# PADG_04949 (Threonyl-tRNA synthetase), Paracoccidioides brasiliensis

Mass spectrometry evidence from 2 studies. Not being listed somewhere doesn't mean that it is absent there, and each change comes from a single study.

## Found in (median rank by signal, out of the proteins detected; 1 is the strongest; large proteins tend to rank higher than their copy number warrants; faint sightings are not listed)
• yeast cells  rank 380 of 1200 (1 study)
• cultured cells  rank 580 of 1800 (1 study)

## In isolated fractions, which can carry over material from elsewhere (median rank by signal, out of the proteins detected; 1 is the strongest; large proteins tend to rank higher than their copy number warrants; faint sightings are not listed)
• cultured cells, extracellular vesicles  rank 200 of 660 (1 study)